# NADH dehydrogenase [ubiquinone] flavoprotein 1, mitochondrial (CG9140) in Drosophila melanogaster

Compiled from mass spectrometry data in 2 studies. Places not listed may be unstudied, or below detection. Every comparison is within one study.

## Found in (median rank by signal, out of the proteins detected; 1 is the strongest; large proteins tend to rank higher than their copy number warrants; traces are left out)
  whole body  no. 270 of 3100 (1 study)
  female reproductive tract  no. 400 of 1700 (1 study)
  male accessory gland  no. 630 of 1500 (1 study)